== Mytilus galloprovincialis MGAL_10B060270, Poly [ADP-ribose] polymerase ==

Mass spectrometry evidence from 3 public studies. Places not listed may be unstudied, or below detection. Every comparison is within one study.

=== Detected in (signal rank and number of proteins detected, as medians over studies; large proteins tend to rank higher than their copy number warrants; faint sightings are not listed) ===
oocytes — no. 250 of 2700 (1 study)
hemocytes — no. 430 of 1100 (1 study)
gill — no. 820 of 3600 (1 study)